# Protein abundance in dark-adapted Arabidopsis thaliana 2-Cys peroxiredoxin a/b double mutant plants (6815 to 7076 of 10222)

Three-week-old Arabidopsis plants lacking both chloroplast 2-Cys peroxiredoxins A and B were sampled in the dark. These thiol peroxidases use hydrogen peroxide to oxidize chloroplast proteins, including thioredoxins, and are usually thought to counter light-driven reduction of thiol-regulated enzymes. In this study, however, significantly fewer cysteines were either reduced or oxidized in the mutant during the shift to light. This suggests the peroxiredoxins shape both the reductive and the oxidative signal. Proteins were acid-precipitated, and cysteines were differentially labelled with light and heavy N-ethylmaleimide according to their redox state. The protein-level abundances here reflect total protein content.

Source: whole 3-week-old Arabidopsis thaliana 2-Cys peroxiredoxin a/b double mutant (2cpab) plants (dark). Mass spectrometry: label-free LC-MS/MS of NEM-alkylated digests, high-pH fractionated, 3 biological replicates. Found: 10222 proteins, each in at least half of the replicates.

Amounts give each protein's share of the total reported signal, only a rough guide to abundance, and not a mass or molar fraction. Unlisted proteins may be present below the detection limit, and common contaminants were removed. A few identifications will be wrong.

At3g13510 (AT3g13510/MRP15_15): 8 ppm; BSK8 (Serine/threonine-protein kinase BSK8): 8 ppm; EDR2 (ENHANCED DISEASE RESISTANCE 2): 8 ppm; At1g03560 (Pentatricopeptide repeat-containing protein At1g03560, mitochondrial): 8 ppm; GLCAK (Glucuronokinase G): 8 ppm; At4g30825 (Pentatricopeptide repeat-containing protein At4g30825, chloroplastic): 8 ppm; At5g43440 (1-aminocyclopropane-1-carboxylate oxidase homolog 9): 8 ppm; DSC2 (Disease resistance-like protein DSC2): 8 ppm; At2g15320 (Leucine-rich repeat (LRR) family protein): 8 ppm; EER5 (Enhanced ethylene response protein 5): 8 ppm; MOC1 (Holliday junction resolvase MOC1, chloroplastic): 8 ppm; FPA (Flowering time control protein FPA): 8 ppm; SL1 (Protein SEEDLING LETHAL 1, chloroplastic): 8 ppm; APX5 (L-ascorbate peroxidase 5, peroxisomal): 8 ppm; MCM5 (DNA replication licensing factor MCM5): 8 ppm; RPI4 (Probable ribose-5-phosphate isomerase 4, chloroplastic): 8 ppm.
F11M15.26 (At1g51400/F5D21_10): 8 ppm; IQM3 (IQ domain-containing protein IQM3): 8 ppm; SUF4 (Protein SUPPRESSOR OF FRI 4): 8 ppm; At2g19790 (AP-4 complex subunit sigma): 8 ppm; TMN2 (Transmembrane 9 superfamily member 2): 7.9 ppm; DL4195C (2-oxoglutarate (2OG) and Fe(II)-dependent oxygenase superfamily protein): 7.9 ppm; MSSP1 (Monosaccharide-sensing protein 1): 7.9 ppm; At1g12850 (At1g12850/F13K23_8): 7.9 ppm; UGT76C5 (UDP-glycosyltransferase 76C5): 7.9 ppm; AT4G29490 (Metallopeptidase M24 family protein): 7.9 ppm; KN (Syntaxin-related protein KNOLLE): 7.9 ppm; At3g49730 (Pentatricopeptide repeat-containing protein At3g49730): 7.9 ppm; F4F15.330 (At3g52220): 7.9 ppm; WOX3 (WUSCHEL-related homeobox 3): 7.9 ppm; FOCL1 (At2g16630): 7.9 ppm; PCMP-A2 (Pentatricopeptide repeat-containing protein At4g18520, chloroplastic): 7.9 ppm.
At3g03330 (AT3g03330/T21P5_25): 7.9 ppm; B'ALPHA (Serine/threonine protein phosphatase 2A 57 kDa regulatory subunit B' alpha isoform): 7.9 ppm; ARR9 (Two-component response regulator ARR9): 7.9 ppm; UGT71B7 (UDP-glycosyltransferase 71B7): 7.9 ppm; At4g32960 (BRISC and BRCA1-A complex member 1): 7.9 ppm; CSD1 (Superoxide dismutase [Cu-Zn] 1): 7.9 ppm; CYP71A22 (Cytochrome P450 71A22): 7.9 ppm; SNL2 (SIN3-like 2): 7.9 ppm; At1g07650 (Leucine-rich repeat transmembrane protein kinase): 7.9 ppm; F15N18_190 (At5g11600): 7.9 ppm; GET1 (Protein GET1): 7.9 ppm; At3g19990 (E3 ubiquitin-protein ligase): 7.9 ppm; At1g55830 (Coiled-coil protein): 7.9 ppm; At1g54610 (Probable serine/threonine-protein kinase At1g54610): 7.9 ppm; GCS1 (Mannosyl-oligosaccharide glucosidase GCS1): 7.9 ppm; At4g29960 (Transmembrane protein): 7.9 ppm.
At1g19260 (TTF-type zinc finger protein with HAT dimerization domain-containing protein): 7.9 ppm; At5g27395 (Mitochondrial inner membrane translocase complex, subunit Tim44-related protein): 7.9 ppm; At1g69523 (At1g69520/F10D13_17): 7.9 ppm; MXC9.20 (At5g12240): 7.9 ppm; At1g06620 (1-aminocyclopropane-1-carboxylate oxidase homolog 1): 7.9 ppm; DIM1A (Ribosomal RNA small subunit methyltransferase): 7.9 ppm; CYCH1-1 (Cyclin-H1-1): 7.8 ppm; HAKAI (E3 ubiquitin-protein ligase HAKAI homolog): 7.8 ppm; CAR8 (Protein C2-DOMAIN ABA-RELATED 8): 7.8 ppm; SCD1 (DENN domain and WD repeat-containing protein SCD1): 7.8 ppm; At4g19985 (Glucosamine 6-phosphate N-acetyltransferase): 7.8 ppm; ARAC5 (Rac-like GTP-binding protein ARAC5): 7.8 ppm; F26K24.24 (F26K24.24 protein): 7.8 ppm; MTN2 (Phosphorylase superfamily protein): 7.8 ppm; At5g25490/T14C9_30 (Ran BP2/NZF zinc finger-like superfamily protein): 7.8 ppm; PIN4 (Auxin efflux carrier component): 7.8 ppm.
COX11 (Cytochrome c oxidase assembly protein COX11, mitochondrial): 7.8 ppm; At5g42320 (Zn-dependent exopeptidases superfamily protein): 7.8 ppm; map4kalpha2 (MAP kinase): 7.8 ppm; At3g55600 (At3g55600): 7.8 ppm; At3g48195 (Phox (PX) domain-containing protein): 7.8 ppm; At1g53770 (O-fucosyltransferase family protein): 7.8 ppm; SCPL45 (Serine carboxypeptidase-like 45): 7.8 ppm; At5g17010 (D-xylose-proton symporter-like 2): 7.8 ppm; AAE17 (Probable acyl-activating enzyme 17, peroxisomal): 7.8 ppm; FTSHI3 (Probable inactive ATP-dependent zinc metalloprotease FTSHI 3, chloroplastic): 7.8 ppm; PTB1 (Polypyrimidine tract-binding protein 1): 7.8 ppm; RPS17A (Small ribosomal subunit protein eS17z): 7.8 ppm; AT1G13810 (Restriction endonuclease, type II-like superfamily protein): 7.8 ppm; DNK (At1g72040): 7.8 ppm; RPN5B (Regulatory particle non-ATPase subunit 5B): 7.8 ppm; UBP1A (Oligouridylate-binding protein 1A): 7.8 ppm.
CYP59 (Peptidyl-prolyl cis-trans isomerase): 7.8 ppm; MYOB1 (Myosin-binding protein 1): 7.8 ppm; LECRK17 (L-type lectin-domain containing receptor kinase I.7): 7.8 ppm; At2g19160 (At2g19160): 7.8 ppm; ACBP2 (Acyl-CoA-binding domain-containing protein 2): 7.8 ppm; NET2C (Protein NETWORKED 2C): 7.8 ppm; At3g47850 (tRNA (Ile)-lysidine synthase): 7.8 ppm; At4g30845 (DNA-directed RNA polymerase subunit beta): 7.7 ppm; At3g62010 (Metal ion-binding protein): 7.7 ppm; ADF1 (Actin depolymerizing factor 1): 7.7 ppm; MSF19.7 (Afadin/alpha-actinin-binding protein): 7.7 ppm; MFC19.14 (Transmembrane protein, putative (DUF594)): 7.7 ppm; EXPA8 (Expansin-A8): 7.7 ppm; PHYLLO (Protein PHYLLO, chloroplastic): 7.7 ppm; NPC6 (Non-specific phospholipase C6): 7.7 ppm; COQ5 (2-methoxy-6-polyprenyl-1,4-benzoquinol methylase, mitochondrial): 7.7 ppm.
ATJ6 (Chaperone protein dnaJ 6): 7.7 ppm; TLP3 (AT2G47900 protein): 7.7 ppm; SUA (SUPPRESSOR OF ABI3-5): 7.7 ppm; FPP5 (Filament-like plant protein 5): 7.7 ppm; DBR1 (Debranching enzyme 1): 7.7 ppm; At4g22320 (Golgin family A protein): 7.7 ppm; PDS5D (Tudor/PWWP/MBT superfamily protein): 7.7 ppm; MKS1 (Protein MKS1): 7.7 ppm; AT3G23910 (HAPp48,5 protein): 7.7 ppm; POB1 (BTB/POZ domain-containing protein POB1): 7.7 ppm; At1g16445 (tRNA (mnm(5)s(2)U34)-methyltransferase, chloroplastic): 7.7 ppm; At4g23470 (PLAC8 family protein): 7.7 ppm; At1g52950 (Nucleic acid-binding, OB-fold-like protein): 7.7 ppm; ABCC10 (ABC transporter C family member 10): 7.7 ppm; At5g17610 (At5g17610): 7.7 ppm; At5g22050 (Protein kinase superfamily protein): 7.7 ppm.
CRCK3 (Calmodulin-binding receptor-like cytoplasmic kinase 3): 7.7 ppm; At1g51810 (Probable LRR receptor-like serine/threonine-protein kinase At1g51810): 7.7 ppm; ABCC2 (ABC transporter C family member 2): 7.7 ppm; At3g26990 (At3g26990): 7.7 ppm; VPS15 (Serine/threonine-protein kinase VPS15): 7.7 ppm; At5g20740 (Plant invertase/pectin methylesterase inhibitor superfamily protein): 7.7 ppm; At2g18990 (Thioredoxin domain-containing protein 9 homolog): 7.7 ppm; ATG8G (Autophagy-related protein 8g): 7.7 ppm; At5g38890 (AT5G38890 protein): 7.7 ppm; MKP1 (Protein-tyrosine-phosphatase MKP1): 7.6 ppm; TFCA (Tubulin-folding cofactor A): 7.6 ppm; SAP1 (Zinc finger A20 and AN1 domain-containing stress-associated protein 1): 7.6 ppm; RABE1C (Ras-related protein RABE1c): 7.6 ppm; At1g29060 (Bet1-like protein At1g29060): 7.6 ppm; HSP90-3 (Heat shock protein 90-3): 7.6 ppm; MADA4 (At2g30530/T6B20.12): 7.6 ppm.
FLA4 (Fasciclin-like arabinogalactan protein 4): 7.6 ppm; RABA5D (Ras-related protein RABA5d): 7.6 ppm; ATG101 (Autophagy-related protein 101): 7.6 ppm; LCB1 (Long chain base biosynthesis protein 1): 7.6 ppm; HR4 (RPW8-like protein 4): 7.6 ppm; RPT2B (26S proteasome regulatory subunit 4 homolog B): 7.6 ppm; ASK18 (SKP1-like protein 18): 7.6 ppm; AVPL1 (Pyrophosphate-energized membrane proton pump 2): 7.6 ppm; RID2 (18S rRNA (guanine-N(7))-methyltransferase RID2): 7.6 ppm; GRXC1 (Glutaredoxin-C1): 7.6 ppm; VHA-B1 (V-type proton ATPase subunit B1): 7.6 ppm; MHK10.3 (ESSS subunit of NADH:ubiquinone oxidoreductase (Complex I) protein): 7.6 ppm; MAN6 (Mannan endo-1,4-beta-mannosidase 6): 7.6 ppm; OPR2 (12-oxophytodienoate reductase 2): 7.6 ppm; BLH5 (BEL1-like homeodomain protein 5): 7.6 ppm; EFL2 (Protein ELF4-LIKE 2): 7.6 ppm.
At1g78880 (F9K20.7 protein): 7.6 ppm; MBD1 (Methyl-CpG-binding domain-containing protein 1): 7.6 ppm; PXC3 (Leucine-rich repeat receptor-like tyrosine-protein kinase PXC3): 7.6 ppm; TGH (G patch domain-containing protein TGH): 7.6 ppm; AT2G42230 (TBCC domain-containing protein 1): 7.6 ppm; RH29 (Putative DEAD-box ATP-dependent RNA helicase 29): 7.6 ppm; LSM6B (Sm-like protein LSM36B): 7.6 ppm; UBC14 (Ubiquitin-conjugating enzyme E2 14): 7.6 ppm; FDM4 (Factor of DNA methylation 4): 7.6 ppm; At3g17740 (At3g17740): 7.6 ppm; RPP2A (Disease resistance protein RPP2A): 7.6 ppm; At3g24490 (Alcohol dehydrogenase transcription factor Myb/SANT-like family protein): 7.6 ppm; P23-2 (Co-chaperone protein p23): 7.6 ppm; NPF8.1 (Protein NRT1/ PTR FAMILY 8.1): 7.5 ppm; At4g10100 (Molybdopterin synthase sulfur carrier subunit): 7.5 ppm; CYTC-2 (Cytochrome c-2): 7.5 ppm.
AAE2 (Isovalerate--CoA ligase AAE2): 7.5 ppm; At2g19270 (At2g19270): 7.5 ppm; AGL26 (At5g26880): 7.5 ppm; MEE6.9 (Gb|AAC33480.1): 7.5 ppm; At3g28760 (3-dehydroquinate synthase): 7.5 ppm; At1g14130/F7A19_21 (2-oxoglutarate (2OG) and Fe(II)-dependent oxygenase superfamily protein): 7.5 ppm; ABA4 (Protein ABA DEFICIENT 4, chloroplastic): 7.5 ppm; CPK8 (Calcium-dependent protein kinase 8): 7.5 ppm; At3g06770 (Pectin lyase-like superfamily protein): 7.5 ppm; At3g61490 (Pectin lyase-like superfamily protein): 7.5 ppm; MSL10 (Mechanosensitive ion channel protein 10): 7.5 ppm; SURF1 (Surfeit locus protein 1): 7.5 ppm; ATATP23 (Mitochondrial inner membrane protease ATP23): 7.5 ppm; SSRP1 (FACT complex subunit SSRP1): 7.5 ppm; PHYE (Phytochrome E): 7.5 ppm; At4g33940 (ARM repeat superfamily protein): 7.5 ppm.
At2g25350 (Phox (PX) domain-containing protein): 7.5 ppm; LSM5 (Sm-like protein LSM5): 7.5 ppm; ARL8C (ADP-ribosylation factor-like protein 8c): 7.5 ppm; MNL12.14 (COP1-interacting protein-like protein): 7.5 ppm; TRM11 (Uncharacterized protein At3g26410): 7.5 ppm; PPA5 (Soluble inorganic pyrophosphatase 5): 7.5 ppm; UBC23 (Probable ubiquitin-conjugating enzyme E2 23): 7.5 ppm; At2g31350 (Hydroxyacylglutathione hydrolase 2, mitochondrial): 7.5 ppm; RH28 (DEAD-box ATP-dependent RNA helicase 28): 7.5 ppm; NUP133 (Nuclear pore complex protein NUP133): 7.5 ppm; PSD3 (Phosphatidylserine decarboxylase proenzyme 3): 7.5 ppm; PER66 (Peroxidase 66): 7.5 ppm; CCR4-2 (Carbon catabolite repressor protein 4 homolog 2): 7.5 ppm; SYN4 (Sister chromatid cohesion 1 protein 4): 7.5 ppm; DL4410C (2-oxoglutarate (2OG) and Fe(II)-dependent oxygenase superfamily protein): 7.5 ppm; AT3G18310 (TATA box-binding protein associated factor RNA polymerase I subunit C): 7.5 ppm.
At1g79990 (Coatomer subunit beta'): 7.5 ppm; ARO4 (Armadillo repeat only 4): 7.5 ppm; YLS2 (Calcium-dependent phosphotriesterase superfamily protein): 7.5 ppm; MAS2 (AT4g02720/T10P11_1): 7.5 ppm; At3g47630 (Phosphatidate cytidylyltransferase, mitochondrial): 7.5 ppm; At4g28355 (50S ribosomal protein L22, chloroplastic): 7.4 ppm; MMG4.17 (At5g43140): 7.4 ppm; At5g44290 (AT5G44290 protein): 7.4 ppm; WNK1 (Serine/threonine-protein kinase WNK1): 7.4 ppm; ABCC1 (ABC transporter C family member 1): 7.4 ppm; At1g09390 (GDSL esterase/lipase At1g09390): 7.4 ppm; PQL3 (PsbQ-like protein 3, chloroplastic): 7.4 ppm; AT3G12860 (NOP56-like pre RNA processing ribonucleoprotein): 7.4 ppm; At2g18400 (Putative ribosomal protein L6): 7.4 ppm; At3g13800 (Metallo-hydrolase/oxidoreductase superfamily protein): 7.4 ppm; UBP3 (Ubiquitin carboxyl-terminal hydrolase 3): 7.4 ppm.
EXO84C (Exocyst complex component EXO84C): 7.4 ppm; EMB2421 (FAD/NAD(P)-binding oxidoreductase family protein): 7.4 ppm; PRS3 (Ribose-phosphate pyrophosphokinase 3, chloroplastic): 7.4 ppm; At2g28600 (P-loop containing nucleoside triphosphate hydrolases superfamily protein): 7.4 ppm; SUC2 (Sucrose transport protein SUC2): 7.4 ppm; ALKBH1C (DNA N(6)-methyladenine demethylase ALKBH1C): 7.4 ppm; TZP (Zinc knuckle (CCHC-type) family protein): 7.4 ppm; HMGB2 (High mobility group B protein 2): 7.4 ppm; At4g08330 (FLZ-type domain-containing protein): 7.4 ppm; At1g33290 (P-loop containing nucleoside triphosphate hydrolases superfamily protein): 7.4 ppm; ALKBH10B (RNA demethylase ALKBH10B): 7.4 ppm; At3g54680 (AT3g54680/T5N23_40): 7.4 ppm; AT5G19540 (Thermosome subunit gamma): 7.4 ppm; CYP71B28 (Cytochrome P450 71B28): 7.4 ppm; AP22.35 (CLK4-associating serine/arginine-rich protein): 7.4 ppm; RRP46 (Exosome complex exonuclease RRP46 homolog): 7.4 ppm.
PDP1 (PWWP domain-containing protein 1): 7.4 ppm; At4g01995 (Beta-carotene isomerase D27): 7.4 ppm; TOP1A (DNA topoisomerase 1 alpha): 7.4 ppm; At5g11760 (AT5g11760/T22P22_150): 7.4 ppm; At2g44510 (Protein BCCIP homolog): 7.4 ppm; At5g15760 (Small ribosomal subunit protein cS23y): 7.4 ppm; CAF1-7 (Probable CCR4-associated factor 1 homolog 7): 7.4 ppm; CYP721A1 (Cytochrome P450, family 721, subfamily A, polypeptide 1): 7.4 ppm; RABA5B (Ras-related protein RABA5b): 7.4 ppm; WRKY33 (Probable WRKY transcription factor 33): 7.4 ppm; CML41 (Probable calcium-binding protein CML41): 7.4 ppm; PIR (Protein PIR): 7.3 ppm; ACH2 (Acyl-CoA hydrolase 2): 7.3 ppm; GAE1 (UDP-glucuronate 4-epimerase 1): 7.3 ppm; EDA39 (Calmodulin-binding family protein): 7.3 ppm; PIRL3 (Plant intracellular Ras-group-related LRR protein 3): 7.3 ppm.
PYRP2 (5-amino-6-(5-phospho-D-ribitylamino)uracil phosphatase, chloroplastic): 7.3 ppm; TPXL2 (At4g11990): 7.3 ppm; CKB1 (Casein kinase II subunit beta): 7.3 ppm; ITPK4 (Inositol 1,3,4-trisphosphate 5/6-kinase 4): 7.3 ppm; T21J18_70 (Sterile alpha motif (SAM) domain-containing protein): 7.3 ppm; GB1 (At5g52210): 7.3 ppm; MUR4 (NAD(P)-binding Rossmann-fold superfamily protein): 7.3 ppm; SUVH6 (Histone-lysine N-methyltransferase, H3 lysine-9 specific SUVH6): 7.3 ppm; At1g32520 (TLDc domain protein): 7.3 ppm; AT5G06660 (Calcium load-activated calcium channel): 7.3 ppm; At3g58760 (Integrin-linked protein kinase family): 7.3 ppm; At5g47090 (AT5g47090/K14A3_4): 7.3 ppm; VASCULAR-RELATED NAC-DOMAIN 6 (At5g52380): 7.3 ppm; T6H22.18 (At1g56020): 7.3 ppm; AT3G06040 (Ribosomal protein L12/ ATP-dependent Clp protease adaptor protein ClpS family protein): 7.3 ppm; UGT73B2 (UDP-glucosyl transferase 73B2): 7.3 ppm.
At1g16790 (At1g16790): 7.3 ppm; At4g39160 (Homeodomain-like superfamily protein): 7.3 ppm; CESA5 (Cellulose synthase A catalytic subunit 5 [UDP-forming]): 7.3 ppm; At1g30640 (Protein kinase family protein): 7.3 ppm; CHR17 (ISWI chromatin-remodeling complex ATPase CHR17): 7.3 ppm; SQE3 (Squalene epoxidase 3): 7.3 ppm.